PGM5 – Phosphoglucomutase 5, Sus scrofa

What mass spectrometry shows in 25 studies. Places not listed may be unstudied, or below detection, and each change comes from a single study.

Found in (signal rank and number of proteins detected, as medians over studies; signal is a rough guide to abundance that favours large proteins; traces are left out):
- artery  #81 of 2100 (1 study)
- small intestine submucosa  #71 of 1300 (1 study)
- left atrium  #190 of 5200 (1 study)
- lung lower lobe  #170 of 3200 (1 study)
- lung upper lobe  #180 of 2900 (1 study)
- right atrium  #250 of 5200 (1 study)
- lung  #360 of 4600 (1 study)
- heart  #260 of 2400 (1 study)
- lung  #360 of 4200 (2 studies, 310 to 400)
- right ventricle  #470 of 5000 (1 study)
- jejunum  #270 of 1300 (1 study)
- jejunum (Sus scrofa domesticus with Porcine epidemic diarrhea virus)  #270 of 1300 (1 study)
- left ventricle  #550 of 5000 (1 study)
- heart left ventricle  #430 of 2400 (2 studies, 350 to 520)
- longissimus dorsi muscle  #630 of 5100 (1 study)
- IPEC-J2 cells  #460 of 2000 (1 study)
- heart  #380 of 1400 (1 study)
- vocal fold  #420 of 1600 (1 study)
- airway leukocytes  #570 of 2400 (1 study)
- IPEC-J2 cells (Sus scrofa with Salmonella enterica)  #560 of 2100 (1 study)
- endometrium  #1100 of 5100 (1 study)
- skeletal muscle  #970 of 3000 (1 study)
- pituitary gland  #1500 of 6400 (1 study)
- stomach pylorus  #1500 of 3000 (1 study)
- fermented sausage (Sus scrofa with Lactococcus lactis)  #1200 of 1900 (1 study)
- distal colon  #1700 of 3200 (1 study)
- caudate nucleus  #2200 of 5100 (1 study)
- duodenum  #1800 of 3500 (1 study)
- pancreas  #2800 of 6000 (1 study)
- cecum  #2300 of 3500 (1 study)
- kidney  #2300 of 3300 (1 study)
- liver  #3100 of 5600 (1 study)
- pancreatic ductal organoids  #4100 of 8300 (1 study)

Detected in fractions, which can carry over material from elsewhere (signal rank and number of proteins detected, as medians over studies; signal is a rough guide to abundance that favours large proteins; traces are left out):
- artery, decellularized extracellular matrix  #110 of 2400 (1 study)

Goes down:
- abdominal sepsis with early APRV vs sham laparotomy — blood plasma of female Yorkshire pigs depleted of abundant proteins, 36 h into the experiment — 3.5× (n=4)
- 6 months vs 0 months old, small-body Lijiang pigs — longissimus dorsi muscle of small-body Lijiang pigs — 1.9× (n=3)